# Small molecules identified in mouse uterine cervix by untargeted LC-MS/MS

Adult female mice received one intraperitoneal injection of ampicillin, vancomycin or saline and were dissected one or six days later, and samples from all of these conditions are pooled here. Cervical tissue was homogenised, extracted in methanol and analysed by reverse-phase liquid chromatography with positive-mode tandem mass spectrometry. Compounds were named by matching their fragment spectra to reference libraries.

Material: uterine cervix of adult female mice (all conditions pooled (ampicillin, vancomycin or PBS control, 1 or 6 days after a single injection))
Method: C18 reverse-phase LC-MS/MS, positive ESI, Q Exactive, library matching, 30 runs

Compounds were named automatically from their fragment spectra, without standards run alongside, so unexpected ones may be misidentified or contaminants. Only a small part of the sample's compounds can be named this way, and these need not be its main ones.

| molecule | runs found in |
| --- | --- |
| Glycerophosphocholine | 30/30 |
| Pantothenic acid | 30/30 |
| Phosphocholine | 29/30 |
| Adenosine | 21/30 |
| Ergothioneine | 21/30 |
| Glutamic acid | 21/30 |
| N6-Succinyladenosine | 19/30 |
| Spermidine | 18/30 |
| Arginine | 15/30 |
| Spermine | 15/30 |
| Taurine | 15/30 |
| Histidine | 10/30 |
| S-Adenosylmethionine | 10/30 |
| Riboflavin | 8/30 |
| Uric acid | 6/30 |
| CAR 2:0 | 5/30 |
| Methionine | 5/30 |
| Uracil | 2/30 |

Choline head-group metabolites (glycerophosphocholine, phosphocholine) and pantothenic acid were found in nearly every sample. Polyamines and S-adenosylmethionine also appear, along with the dietary antioxidant ergothioneine.